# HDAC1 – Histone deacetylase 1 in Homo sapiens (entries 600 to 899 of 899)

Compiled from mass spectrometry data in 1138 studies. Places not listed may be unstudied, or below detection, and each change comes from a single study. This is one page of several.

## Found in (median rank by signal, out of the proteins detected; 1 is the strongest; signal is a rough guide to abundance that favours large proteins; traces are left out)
HK-2 cells (Homo sapiens with Severe acute respiratory syndrome coronavirus 2); #2200 of 4300 (1 study)
adipose-derived stem cells; #1900 of 3100 (1 study)
fibroblasts (Homo sapiens with Human betaherpesvirus 5); #2800 of 6900 (1 study)
pancreatic stroma; #2500 of 5300 (1 study)
A1847 cells; #2300 of 4400 (1 study)
parietal cortex; #2100 of 3700 (1 study)
organotypic epidermis; #2800 of 6700 (1 study)
THP-1 cells (Homo sapiens with Mycobacterium marinum); #1900 of 3100 (1 study)
differentiated neurons; #2000 of 3200 (1 study)
A549-hACE2 cells (Homo sapiens with Severe acute respiratory syndrome coronavirus 2); #2900 of 6700 (1 study)
C3A cells; #2100 of 3400 (1 study)
SUM159PT cells; #2600 of 5600 (5 studies, 1900 to 3000)
mature monocyte-derived dendritic cells; #2200 of 3800 (1 study)
luminal progenitor cells; #2700 of 5800 (1 study)
THP-1 macrophages (Homo sapiens with Vaccinia virus); #3000 of 7200 (1 study)
SK-N-SH cells (Homo sapiens with West Nile virus); #2000 of 3200 (1 study)
SK-N-SH cells (Homo sapiens with Severe acute respiratory syndrome coronavirus 2); #2400 of 4600 (1 study)
renal proximal tubular epithelial cells; #3100 of 7500 (1 study)
monocyte-derived mature dendritic cells (Homo sapiens with Human alphaherpesvirus 1); #2200 of 3900 (1 study)
exocrine pancreas parenchyma; #2800 of 5900 (1 study)
limbal epithelial stem cells; #2300 of 4100 (1 study)
renal proximal tubular epithelial cells (Homo sapiens with BK polyomavirus); #3200 of 7500 (1 study)
placenta barrier model; #3100 of 7000 (1 study)
CHME3 cells; #2300 of 3800 (1 study)
SK-N-SH cells (Homo sapiens with Japanese encephalitis virus); #2100 of 3200 (1 study)
LGG275 astrocytoma cells; #2700 of 5300 (1 study)
meibomian gland carcinoma cells; #2300 of 3800 (1 study)
choroid plexus organoids; #3000 of 6300 (1 study)
Tig120 fibroblasts; #2200 of 3500 (1 study)
bone marrow mesenchymal stem cells; #2800 of 5500 (2 studies, 2400 to 3300)
jejunal enterocytes; #3000 of 6200 (1 study)
skin-derived mast cells; #2400 of 4100 (1 study)
monocyte-derived mature dendritic cells; #2400 of 3900 (1 study)
placental villi; #2200 of 3200 (1 study)
cerebral organoids; #3000 of 6100 (7 studies, 1700 to 3800)
keratinocytes; #2500 of 4200 (5 studies, 900 to 2600)
iPSC-derived astrocytes; #3200 of 6800 (3 studies, 1500 to 4600)
jejunal mucosa; #3100 of 6400 (1 study)
OVCAR-8 cells; #3100 of 6000 (3 studies, 980 to 3200)
pelvis; #2900 of 5400 (1 study)
bone marrow plasma cells; #2500 of 3900 (1 study)
RERF-LC-KJ cells; #2300 of 3300 (1 study)
synovial membrane; #3300 of 7000 (1 study)
RCC4 cells; #3200 of 6300 (1 study)
osteoblasts; #3400 of 7100 (1 study)
neuroblastoma cells; #2500 of 3800 (1 study)
urothelial cells (Homo sapiens with BK polyomavirus); #3500 of 7500 (1 study)
cortical organoids; #2800 of 4800 (3 studies, 1900 to 3200)
nasal epithelium ALI culture (Homo sapiens with Severe acute respiratory syndrome coronavirus 2); #2700 of 4300 (1 study)
urothelial cells; #3600 of 7500 (1 study)
brain organoids (Homo sapiens with Oropouche virus); #3000 of 5200 (1 study)
myotubes; #2900 of 4800 (1 study)
temporal lobe; #2500 of 3800 (1 study)
nasal epithelium ALI culture; #2700 of 4300 (1 study)
stem cell-derived cardiomyocyte aggregates; #2600 of 4000 (1 study)
lentoid bodies; #3900 of 8700 (1 study)
frontal cortex; #3100 of 5300 (2 studies, 2300 to 3900)
IMR-90 cells; #3800 of 7500 (1 study)
heart left ventricle; #3600 of 6800 (2 studies, 3300 to 3900)
iPSC-derived macrophages; #3500 of 6400 (2 studies, 2500 to 4500)
myocardium; #3400 of 6000 (1 study)
pluripotent stem cell-derived neurons; #2800 of 4100 (1 study)
iPSC-derived midbrain dopaminergic neurons; #3700 of 6800 (2 studies, 2500 to 4900)
skull; #3200 of 5100 (1 study)
vertebra bone marrow; #3300 of 5400 (1 study)
adrenal gland; #3700 of 6300 (3 studies, 1200 to 4400)
pelvis bone marrow; #3400 of 5500 (1 study)
2-cell embryo; #3700 of 6100 (1 study)
coronary artery endothelial cells; #3300 of 4800 (1 study)
double-positive cells; #3600 of 5800 (1 study)
medulloblastoma; #4200 of 7700 (2 studies, 2900 to 5500)
anterior lens capsule; #3600 of 5500 (1 study)
vertebra; #3700 of 5700 (1 study)
SK-N-BE(2) cells (Homo sapiens with Human alphaherpesvirus 3); #3700 of 5600 (1 study)
germinal vesicle oocytes; #3900 of 6000 (1 study)
cholangiocytes; #4400 of 7500 (1 study)
induced hepatocytes; #4000 of 5900 (1 study)
cultured adipocytes; #4100 of 6000 (1 study)
iPSC-derived dopaminergic neurons; #5600 of 8800 (1 study)

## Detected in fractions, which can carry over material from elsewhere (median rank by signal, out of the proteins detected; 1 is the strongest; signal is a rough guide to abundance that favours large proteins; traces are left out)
naive pluripotent stem cells, chromatin; #140 of 5600 (1 study)
KBM-7 cells, chromatin; #120 of 3200 (1 study)
SU-DHL-5 cells, chromatin; #200 of 3400 (1 study)
T128 cells, cell surface; #250 of 2800 (1 study)
HEK293 cells, nucleoplasm; #360 of 3700 (2 studies, 140 to 580)
kidney organoids, cellular fraction; #470 of 4100 (1 study)
MHCCLM3 cells, extracellular vesicles; #280 of 1500 (1 study)
HL-60 cells, SMA-resistant membranes; #290 of 1400 (1 study)
HEK293 cells, chromatin; #530 of 4500 (1 study)
engineered vascular tissue, ECM-enriched extract (guanidine); #710 of 7800 (1 study)
HL-60 cells, nucleus; #290 of 1300 (1 study)
pancreatic cancer cell lines, nucleus; #420 of 2800 (1 study)
BEAS-2B cells, nucleus; #490 of 3600 (1 study)
HCT116 cells, nucleus; #450 of 3100 (4 studies, 410 to 460)
AGS cells, extracellular vesicles; #320 of 1400 (1 study)
foreskin fibroblasts, nucleus; #570 of 4500 (1 study)
MHCC97L cells, extracellular vesicles; #340 of 1500 (1 study)
KOPN-8 cells, cell surface; #430 of 2100 (1 study)
AGS cells, extracellular vesicles (Homo sapiens with Helicobacter pylori); #380 of 1600 (1 study)
Jurkat cells, extracellular vesicles; #630 of 4100 (2 studies, 240 to 1000)
BEL-1 cells, cell surface; #480 of 2300 (1 study)
primary NK cells, extracellular vesicles; #420 of 1700 (1 study)
K562 cells, NP-40-soluble fraction; #740 of 5400 (1 study)
virions (Zaire ebolavirus with Homo sapiens); #600 of 3300 (1 study)
U2OS cells, microtubule-enriched residue; #560 of 2800 (1 study)
Huh7 cells, nucleus; #690 of 4200 (1 study)
aorta, heparin cation exchange peak; #460 of 1900 (1 study)
aorta, anion exchange late peak; #440 of 1700 (1 study)
HEK293T cells, microsomes; #880 of 6400 (1 study)
MIHA cells, extracellular vesicles; #470 of 1800 (1 study)
KE-37 cells, centrosomes; #620 of 3000 (1 study)
ARH-77 cells, cell surface; #590 of 2500 (1 study)
BV-173 cells, cell surface; #610 of 2500 (1 study)
HEK293 cells, Sarkosyl-soluble fraction; #730 of 3300 (1 study)
HEK293F cells, nucleus; #930 of 5100 (1 study)
HEK293 cells, soluble fraction; #870 of 4200 (1 study)
AMO-1 cells, cell surface; #630 of 2200 (1 study)
KG-1a cells, SMA-resistant membranes; #700 of 2700 (1 study)
EBV B lymphoblastoid cells, cell surface; #710 of 2700 (1 study)
Man-13 embryonic stem cells, culture medium; #670 of 2300 (1 study)
HEK293T cells, FUS droplets; #680 of 2400 (1 study)
RS4;11 cells, cell surface; #720 of 2600 (1 study)
U2OS cells, chromatin; #800 of 3100 (1 study)
H1299 cells, nuclear inclusions; #840 of 3300 (1 study)
16HBE14o- cells, microvesicles; #1000 of 3800 (1 study)
engineered vascular tissue, soluble extract; #1500 of 8100 (1 study)
HCT116 cells, cytoplasm; #970 of 3200 (1 study)
iPSC-derived cardiac fibroblast matrix, decellularized extracellular matrix; #1300 of 5700 (1 study)
NCCIT cells, membranes; #1000 of 3400 (1 study)
pancreatic cancer cell lines, culture medium; #1200 of 4100 (1 study)
fibroblasts, nucleus; #1500 of 6600 (1 study)
fibroblasts, nucleus (Homo sapiens with Murine respirovirus); #1500 of 6600 (1 study)
MDA-MB-231 cells, nucleus; #1400 of 4600 (1 study)
cerebral cortex, microvessels; #1600 of 6100 (1 study)
metastatic melanoma tissue, extracellular vesicles; #1600 of 6000 (1 study)

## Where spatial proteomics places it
nucleus; U2OS cells, NCI-H1568 cells, NCI-H1975 cells, NCI-H2009 cells, NCI-H727 cells, liver, HEK293 cells, SGBS adipocytes, SGBS preadipocytes, THP-1 cells

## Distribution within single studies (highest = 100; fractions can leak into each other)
HCC70 cells 100, MCF7 cells 89, HCC1569 cells 89, SK-BR-3 cells 76, down to HCC1954 cells 57
RKO cells 100, HT-29 cells 53, induced pluripotent stem cells 40
A375 cells 100, RPMI-7951 cells 100, G-361 cells 89, SH-4 cells 78, down to SK-MEL-1 cells 49
KYSE-270 cells 100, SU.86.86 cells 79, COR-L24 cells 67, TT cells 49
2102Ep cells 100, embryonic stem cells 87, foreskin fibroblasts 34
induced pluripotent stem cells 100, iPSC-derived endothelial cells 38, HUVEC 24
Jurkat cells 100, HEK293T cells 54, CAL-33 cells 47, SK-N-AS cells 23
HCT116 cells 100, HEK293T cells 96, U2OS cells 69, RPE1 cells 41
AsPC-1 cells 100, HPAC cells 95, MIA PaCa-2 cells 73, PANC-1 cells 54, down to Panc 10.05 cells 37
fractions of neural stem cells: nucleus 100, whole 28, cytosol 15
fractions of HEK293T cells: whole 100, microsomes 82, SEC61b-positive ER membrane vesicles 55

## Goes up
neoplastic parenchyma vs histologically healthy acinar parenchyma — microdissected parenchymal regions of pancreas from pancreatic ductal adenocarcinoma patients — 1.8× (n=9)
heat shock vs control — crude chromatin fraction of human HEK293 cells — 1.8× (n=3)
MG132 vs DMSO in complete medium — human HEK293T cells — 1.8× (n=4)
MLN4924 vs DMSO in complete medium — human HEK293T cells — 1.9× (n=4)
MG132 vs DMSO in cysteine-free medium — human HEK293T cells — 1.8× (n=4)
MLN4924 vs DMSO in cysteine-free medium — human HEK293T cells — 1.7× (n=4)
day 2 vs day 0 of neuronal differentiation — H9 human embryonic stem cells differentiating into induced neurons by NGN2 induction — 1.6× (n=2)
day 4 vs day 0 of neuronal differentiation — H9 human embryonic stem cells differentiating into induced neurons by NGN2 induction — 1.4× (n=2)
iPSC 201B7 vs parental dermal fibroblasts — human induced pluripotent stem cells 201B7 vs human dermal fibroblasts HDF1388 in culture — 1.8× (n=3)
day 3 of neuronal differentiation vs undifferentiated iPSCs — human KOLF2.1J iPSCs differentiated into neurons in culture — 1.9× (n=5)
day 3 vs day 0 of doxycycline-induced NGN3 differentiation — human NGN3-inducible iPSC-derived neurons (NGN3m line) differentiated in culture — 1.9× (n=3)
day 5 vs day 0 of doxycycline-induced NGN3 differentiation — human NGN3-inducible iPSC-derived neurons (NGN3m line) differentiated in culture — 1.5× (n=3)
HSV-1 (MOI 1, 5 days) vs mock infection — human iPSC-derived (KOLF2.1J) neurons differentiated for 21 days — 1.6× (n=3)
day 4 of differentiation vs day 0 iPSCs — human Ff-I01 iPSCs differentiated into hepatocyte-like cells in 2D culture — 1.8× (n=2)
day 7 of differentiation vs day 0 iPSCs — human Ff-I01 iPSCs differentiated into hepatocyte-like cells in 2D culture — 1.4× (n=3)
hepatocellular carcinoma tumor vs adjacent non-tumor tissue — liver tissue from patients with hepatocellular carcinoma — 2.4× (n=124)
severe alcohol-related hepatitis vs healthy liver — RIPA-soluble protein fraction of human liver tissue — 1.5× (n=11)
co-culture with neural progenitor cells vs spheroids alone — human MCF-7 breast cancer cells FACS-sorted from 3D spheroids — 1.7× (n=4)
2 days after wounding vs 1 day after wounding — full-thickness skin biopsies from leg wounds of healthy older adults — 1.4× (n=14)
7 days after wounding vs 1 day after wounding — full-thickness skin biopsies from leg wounds of healthy older adults — 1.4× (n=14)
periprosthetic joint infection vs non-infectious arthroplasty failure — sonicate fluid from arthroplasty components removed at revision surgery from people — 1.5× (n=24)

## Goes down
term vs second trimester gestation — extracellular vesicles isolated from human amniotic fluid — 1.8× (n=6)
EBV infection (14 days) vs uninfected — primary B cells isolated from human peripheral blood and cultured — 1.3× (n=3)
SARS-CoV-2 infection (24 h) vs mock — human Calu-3 cells — 1.5× (n=3)
day 70 vs day 0 of differentiation — human cerebral organoids derived from stem cells — 1.6× (n=4)
day 120 vs day 0 of differentiation — human cerebral organoids derived from stem cells — 1.7× (n=4)
cortical organoids (IDMA medium) vs undifferentiated iPSCs — 10-week cortical organoids differentiated from human induced pluripotent stem cells vs human induced pluripotent stem cells (UCLiOO017-A-1 line) — quantified only in iPSC (n=3)
14 days of differentiation (PBS) vs undifferentiated — human neural stem cells differentiated in culture for 14 days vs human neural stem cells in culture — 1.5× (n=3)
embryoid bodies vs iPSCs — embryoid bodies differentiated from human hi12 iPSCs vs human hi12 induced pluripotent stem cells — 1.3× (n=3)
Httex1 72Q-GFP vs GFP alone — urea-soluble insoluble fraction of human HEK293 cells transfected with huntingtin exon 1 constructs — 1.8× (n=3)
cycloheximide (100 µg/ml, 24 h) vs DMSO — human HEK293 cells — 1.3× (n=3)
FBXO31 D334N vs wild-type FBXO31, both induced with Shield-1 for 12 h — FBXO31-knockout human HEK293T cells carrying Shield-1-inducible DD-FLAG-FBXO31 — 1.4× (n=3)
miR-34a vs negative control siRNA — human HEK293T cells — 1.4× (n=5)
abasic-modified miR-34a vs negative control siRNA — human HEK293T cells — 1.4× (n=5)
LYSET knockout vs wild type — lysosomes purified from human HEK293T cells — 1.9× (n=3)
day 12 of HC3X differentiation vs day 0 undifferentiated — human induced pluripotent stem cells undergoing hepatogenic differentiation — 1.7× (n=4)
day 20 of HC3X differentiation vs day 0 undifferentiated — human induced pluripotent stem cells undergoing hepatogenic differentiation — 2.7× (n=4)
testosterone, follistatin and myokine cocktail combined vs untreated — human embryonic stem cell-derived skeletal muscle myotubes (GENEA016 line) differentiated in culture — 1.6× (n=3)
follistatin vs untreated — human embryonic stem cell-derived skeletal muscle myotubes (GENEA016 line) differentiated in culture — 1.6× (n=3)
ionizing radiation-induced senescence vs proliferating cells — human hTERT RPE-1 retinal pigment epithelial cells — 1.9× (n=4)
Zika virus infection vs mock, in empty-vector control cells — human Huh7.5 hepatoma cells transduced with lentivirus — 2× (n=4)
day 7 vs day 0 of differentiation — human imBMEP-A immortalized bone marrow erythroid progenitor cells — 2.4× (n=8)
Ngn2-induced neurons (18 days) vs hiPSCs — human hiPSC-derived Ngn2-induced neurons vs human hiPSCs — 2.2× (n=2)
day 12 vs day 0 of neuronal differentiation — H9 human embryonic stem cells differentiating into induced neurons by NGN2 induction — 1.3× (n=2)
day 40 neurons vs undifferentiated iPSCs — human iPSC-derived NGN2-induced glial-free excitatory neurons (igNeurons) differentiated from iPSCs — quantified only in iPSC day 0 (n=3)
day 7 of neuronal induction vs undifferentiated iPSCs — human iPSC-derived cells carrying doxycycline-inducible NGN2, cultured feeder-free — 1.7× (n=3)
day 14 of neuronal induction vs undifferentiated iPSCs — human iPSC-derived cells carrying doxycycline-inducible NGN2, cultured feeder-free — 1.6× (n=3)
day 60 vs day 5 of maturation, wild type — human iPSC-derived cardiomyocytes — 4× (n=3)
day 60 vs day 5 of maturation, cTnC D65A mutant — human iPSC-derived cardiomyocytes — 2.5× (n=3)
iPSC-derived endothelial cells (day 21) vs undifferentiated iPSCs — human iPSC-derived endothelial cells vs human induced pluripotent stem cells — 2.6× (n=3)
day 14 of neuronal differentiation vs undifferentiated iPSCs — human KOLF2.1J iPSCs differentiated into neurons in culture — 1.6× (n=5)
day 28 of neuronal differentiation vs undifferentiated iPSCs — human KOLF2.1J iPSCs differentiated into neurons in culture — 5.1× (n=5)
day 21 of differentiation vs day 0 iPSCs — human Ff-I01 iPSCs differentiated into hepatocyte-like cells in 2D culture — 1.4× (n=3)
basal-out suspension culture vs Matrigel culture, both in differentiation medium for 6 days — human jejunal enteroids derived from adult stem cells — 1.5× (n=4)
apical-out suspension culture vs Matrigel culture, both in differentiation medium for 6 days — human jejunal enteroids derived from adult stem cells — 3.3× (n=4)
heat shock (0 h recovery) vs mock shock — NP-40-soluble proteins of human K562 cells — 1.4× (n=3)
heat shock (1 h recovery) vs mock shock — NP-40-soluble proteins of human K562 cells — 1.5× (n=3)
heat shock (2 h recovery) vs mock shock — NP-40-soluble proteins of human K562 cells — 1.4× (n=3)
heat shock (3 h recovery) vs mock shock — NP-40-soluble proteins of human K562 cells — 1.4× (n=3)
hepatocellular carcinoma vs intrahepatic cholangiocarcinoma on normal liver — fresh-frozen tumour tissue from patients with liver or bile duct cancers — 2.1× (n=6)
day 15 of differentiation vs day 0, wild type — human LUHMES cells differentiated towards neurons in culture — 1.9× (n=3)
M1 macrophages vs monocytes — monocyte-derived myeloid cells from healthy human blood donors vs monocytes from healthy human blood donors — 2.1× (n=3)
M2 macrophages vs monocytes — monocyte-derived myeloid cells from healthy human blood donors vs monocytes from healthy human blood donors — 2.9× (n=3)
formalin-fixed paraffin-embedded vs fresh frozen preservation — WHO grade I meningioma tumour tissue from patients — 2.9× (n=8)
IGF1 supplementation vs none, day 5 of differentiation — primary human myotubes differentiated in culture from skeletal muscle myoblasts in serum-free medium — 1.8× (n=4)
day 10 vs day 1 of differentiation, without IGF1 — primary human myotubes differentiated in culture from skeletal muscle myoblasts in serum-free medium — 1.9× (n=4)
day 10 vs day 1 of differentiation, with IGF1 — primary human myotubes differentiated in culture from skeletal muscle myoblasts in serum-free medium — 3.3× (n=4)
day 8 vs day 0 of neuronal induction, 2D culture — human ReNcell neural stem cells differentiated into neurons — 1.4× (n=2)
day 18 vs day 0 of neuronal induction, 2D culture — human ReNcell neural stem cells differentiated into neurons — 1.7× (n=2)
10 µM TBBPA vs DMSO (8 days) — in vitro differentiated human SGBS adipocytes — 1.8× (n=4)
differentiated vs undifferentiated, wild type — human SH-SY5Y neuroblastoma cells — 1.5× (n=3)
chronic vs acute stimulation at day 6 — in vitro stimulated primary human T cells — 1.5× (n=3)
chronic vs acute stimulation at day 8 — in vitro stimulated primary human T cells — 1.6× (n=3)
day 90 vs day 60 — intact dorsal forebrain-enriched telencephalic organoids grown from human H9 embryonic stem cells — 1.5× (n=3)
PMA-differentiated M0 macrophages vs undifferentiated THP-1 monocytes — PMA-differentiated human THP-1 macrophages vs human THP-1 cells — 1.5× (n=3)
DON plus prostratin vs untreated — human U937 promonocytic cells — 1.4× (n=3)
reconditioning with whole blood vs decellularized — tissue-engineered human veins — 1.3× (n=15)
aging vs control — human WI-38 fibroblast cells — 2×

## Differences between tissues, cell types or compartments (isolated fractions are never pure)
embryonal carcinoma cells vs foreskin fibroblasts — Homo sapiens — 2.9× higher (n=3)
heparin cation exchange peak vs protein extract — guanidine-HCl extracts of thoracic aortic aneurysm tissue from patients — 3.1× higher (n=4)
blood outgrowth endothelial cells vs umbilical vein endothelial cells, both untreated — Homo sapiens — 1.7× lower (n=3)
cancer-associated fibroblasts vs cancer cell lines — Homo sapiens — 2.2× lower (n=3)
nucleus vs cytosol, resting cells — Homo sapiens CD4+ T cells — 5.4× higher (n=3)
nucleus vs cytoplasm in mock-infected cells — Homo sapiens cultured cells — 3.9× higher (n=4)
supermeres vs extracellular vesicle pellet, 2D culture — conditioned medium of human DiFi colorectal cancer cells — 3.9× lower (n=3)
supermeres vs extracellular vesicle pellet, 3D culture — conditioned medium of human DiFi colorectal cancer cells — quantified only in EV pellet 3D (n=3)
embryonic stem cells vs foreskin fibroblasts — Homo sapiens — 2.6× higher (n=3)
epithelium overlying fibroblastic foci vs IPF alveoli — laser-capture microdissected formalin-fixed lung tissue from humans — 1.8× higher (n=11)
foreskin fibroblasts vs HS980 embryonic stem cells — Homo sapiens — 1.4× lower (n=3)
nuclear vs cytoplasmic fraction, mock-infected — Homo sapiens foreskin fibroblasts — 20× higher (n=3)
nuclear fraction vs cytoplasmic fraction — Homo sapiens HEK293F cells — 6.1× higher (n=4)
HT-29 cells vs iPSCs — Homo sapiens — 1.3× higher (n=3)
HUVECs vs iPSCs — Homo sapiens — 4.1× lower (n=3)
hiPS cells vs HEK293 cells, both carrying inducible KRAB-dCas9 — Homo sapiens — 3.4× lower (n=3)
KURAMOCHI vs NIHOVCAR3 cells — Homo sapiens — 1.8× higher (n=6)
liver sinusoidal endothelial cells vs hepatocytes — Homo sapiens — 2.1× higher (n=3)
low-density vs normal-density neutrophils, both from G-CSF-treated donors — Homo sapiens — 2.2× higher (n=6)
nucleus vs whole cell input — human neural stem cells — 3.5× higher (n=4)
nucleus vs cytosol — human neural stem cells — 5.9× higher (n=4)
hSYN1::dTomato+ neurons vs SOX2::EGFP+ progenitors at day 40 — Homo sapiens — 3.8× lower (n=3)
hSYN1::dTomato+ neurons vs SOX2::EGFP+ progenitors at day 60 — Homo sapiens — 3.3× lower (n=3)
hSYN1::dTomato+ neurons vs SOX2::EGFP+ progenitors at day 90 — Homo sapiens — 3.2× lower (n=3)
hSYN1::dTomato+ neurons vs SOX2::EGFP+ progenitors at day 120 — Homo sapiens — 1.8× lower (n=3)
stroma vs tumor epithelium — Homo sapiens — 2.3× lower (n=15)
RKO cells vs iPSCs — Homo sapiens — 2.5× higher (n=3)

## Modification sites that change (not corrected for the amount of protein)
K412 acetylation (Q13547): MS-275 (3 µM, 24 h) vs untreated — human HAP1 cells — 1.5× higher (n=3)
K412 acetylation (Q13547): catalytically inactive HDAC1 transgene vs wild type — human HAP1 cells — 3.7× higher (n=3)
K438 acetylation (Q13547): MS-275 (3 µM, 24 h) vs untreated — human HAP1 cells — 4.2× higher (n=3)
K438 acetylation (Q13547): catalytically inactive HDAC1 transgene vs wild type — human HAP1 cells — 3.9× higher (n=3)
K469 acetylation (Q13547): catalytically inactive HDAC1 transgene vs wild type — human HAP1 cells — 3.1× higher (n=3)
K469 acetylation (Q13547): catalytically inactive HDAC2 transgene vs wild type — human HAP1 cells — 1.8× lower (n=3)
S346 phosphorylation (Q13547): 10% serum (10 min) vs untreated — human DLD-1 cells — 11× lower (n=4)
S393 phosphorylation (Q13547): prostaglandin E2 vs untreated — human primary CD8+ T cells — 6.1× lower (n=5)
S393 phosphorylation (Q13547): osimertinib-resistant AZR3 vs sensitive parental, both treated with 50 nM osimertinib for 1 h — human H1975 lung adenocarcinoma cells — 2.1× lower (n=3)
S393 phosphorylation (Q13547): osimertinib-resistant AZR4 vs sensitive parental, both treated with 50 nM osimertinib for 1 h — human H1975 lung adenocarcinoma cells — 2× lower (n=3)
S393 phosphorylation (Q13547): monkeypox virus infection (24 h) vs mock — human foreskin fibroblast HFF-1 cells — quantified only in mock 24 h (n=5)
S393 phosphorylation (Q13547): activation for 15 min vs unstimulated — human Jurkat T cells — 6.1× higher (n=3)
S393 phosphorylation (Q13547): activation for 6 h vs unstimulated — human Jurkat T cells — 7.7× higher (n=3)
S393 phosphorylation (Q13547): activation for 18 h vs unstimulated — human Jurkat T cells — 4.3× higher (n=3)
S393 phosphorylation (Q13547): 10% serum (10 min) vs untreated — human ML-1 cells — 8.8× higher (n=4)
S393 phosphorylation (Q13547): okadaic acid vs untreated — human retinal pigment epithelial cells — 1.5× lower (n=3)
S393 phosphorylation (Q13547): kinase-dead DYRK1A(K188R)-SFB vs wild-type DYRK1A-SFB overexpression — human RPE-1 retinal pigment epithelial cells — 1.4× lower (n=4)
S393 phosphorylation (Q13547): 2 µM rosiglitazone vs solvent control — differentiated human SGBS adipocytes at day 12 — 1.7× lower (n=4)
S393 phosphorylation (Q13547): LB-100 (4 µM, 12 h) vs untreated — human SW-480 colorectal adenocarcinoma cells — 1.7× lower (n=4)
S406 phosphorylation (Q13547): Salmonella infection for 2 h vs 30 min — human HCT116 cells — 1.7× lower (n=3)
S406 phosphorylation (Q13547): cisplatin for 24 h vs untreated, V5 control cells — human OVCAR5 ovarian cancer cells — quantified only in V5 cisplatin 24h (n=4)
S406 phosphorylation (Q13547): SCF (8 min) vs untreated — human skin-derived mast cells cultured from skin — 5.9× higher (n=3)
S406 phosphorylation (Q13547): SCF (30 min) vs untreated — human skin-derived mast cells cultured from skin — 7.1× higher (n=3)
S406 phosphorylation (Q13547): SCF (8 min) vs untreated — human skin-derived mast cells cultured from foreskin tissue — 5.9× higher (n=3)
S406 phosphorylation (Q13547): SCF (30 min) vs untreated — human skin-derived mast cells cultured from foreskin tissue — 7.1× higher (n=3)
S406 phosphorylation (Q13547): LB-100 (4 µM, 12 h) vs untreated — human SW-480 colorectal adenocarcinoma cells — 2.3× higher (n=4)
S409 phosphorylation (Q13547): Salmonella infection (30 min) vs uninfected — human HCT116 cells — 1.6× higher (n=3)
S409 phosphorylation (Q13547): Salmonella infection for 2 h vs 30 min — human HCT116 cells — 1.7× lower (n=3)
S409 phosphorylation (Q13547): USP7 inhibitor (2 h) vs untreated — human retinal pigment epithelial cells — 2.1× lower (n=3)
S409 phosphorylation (Q13547): USP7 inhibitor (4 h) vs untreated — human retinal pigment epithelial cells — 1.9× lower (n=2)
S409 phosphorylation (Q13547): okadaic acid vs untreated — human retinal pigment epithelial cells — 1.6× higher (n=3)
S409 phosphorylation (Q13547): DYRK1B-SFB overexpression (doxycycline, 36 h) vs DYRK1B control line — human RPE1 epithelial cells — 1.5× lower (n=2)
S409 phosphorylation (Q13547): SCF (8 min) vs untreated — human skin-derived mast cells cultured from skin — quantified only in SCF 8 min (n=3)
S409 phosphorylation (Q13547): SCF (30 min) vs untreated — human skin-derived mast cells cultured from skin — quantified only in SCF 30 min (n=3)
S409 phosphorylation (Q13547): SCF (8 min) vs untreated — human skin-derived mast cells cultured from foreskin tissue — quantified only in SCF 8 min (n=3)
S409 phosphorylation (Q13547): SCF (30 min) vs untreated — human skin-derived mast cells cultured from foreskin tissue — quantified only in SCF 30 min (n=3)
S410 phosphorylation (Q13547): 10% serum (10 min) vs untreated — human DLD-1 cells — 4.5× lower (n=4)
S410 phosphorylation (Q13547): Salmonella infection (30 min) vs uninfected — human HCT116 cells — 1.8× higher (n=3)
S410 phosphorylation (Q13547): cisplatin for 24 h vs untreated, V5-CT45 cells — human OVCAR5 ovarian cancer cells — 2.3× higher (n=4)
S421 phosphorylation (Q13547): CT45 siRNA vs control siRNA, untreated — human 59M ovarian cancer cells — 1.9× lower (n=4)
S421 phosphorylation (Q13547): calcium ionophore-derived EVs (30 min) vs PBS — human HMEC-1 microvascular endothelial cells — 1.6× higher (n=3)
S421 phosphorylation (Q13547): MRTX1257 (24 h) vs DMSO — human MIA PaCa-2 pancreatic cancer cells — 1.6× higher (n=4)
S421 phosphorylation (Q13547): MRTX1257 (24 h) vs DMSO — human SW837 colorectal cancer cells — 1.4× higher (n=4)
S421 phosphorylation (Q13547): MRTX1257 (72 h) vs DMSO — human SW837 colorectal cancer cells — 1.8× higher (n=4)
S421 and/or S423 phosphorylation (Q13547): USP7 inhibitor (2 h) vs untreated — human retinal pigment epithelial cells — 2.2× lower (n=3)
S421 and/or S423 phosphorylation (Q13547): USP7 inhibitor (4 h) vs untreated — human retinal pigment epithelial cells — 2.5× lower (n=2)
S421 and/or S423 phosphorylation (Q13547): okadaic acid vs untreated — human retinal pigment epithelial cells — 1.4× lower (n=3)
S423 phosphorylation (Q13547): MRTX1257 (24 h) vs DMSO — human SW837 colorectal cancer cells — 1.5× higher (n=4)
T445 phosphorylation (Q13547): vvDD-IL2 vaccinia virus infection vs mock — human PANC-1 pancreatic carcinoma cells — 1.4× higher (n=4)